## 14,15-DiHETE

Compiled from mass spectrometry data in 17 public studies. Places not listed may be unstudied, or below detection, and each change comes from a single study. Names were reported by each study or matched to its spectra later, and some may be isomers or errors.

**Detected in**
blood plasma (Homo sapiens): 6 studies
blood serum (Mus musculus): 3 studies
blood plasma (Mus musculus): 2 studies
corpus luteum (Bos taurus): 1 study
head (Drosophila melanogaster): 1 study
umbilical cord blood plasma (Homo sapiens): 1 study
feces (Homo sapiens): 1 study
heart (Mus musculus): 1 study
liver (Mus musculus): 1 study
blood plasma (Ovis aries): 1 study
adipose tissue (Ovis aries): 1 study

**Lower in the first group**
blood plasma of male C57BL/6N mice fed for 24 weeks | coconut oil high-fat diet vs chow diet | 8.6x (n=4)
liver of 16-week-old C3H mice | tx-j Atp7b mutant (Wilson disease model) vs C3H control | 2x (n=12)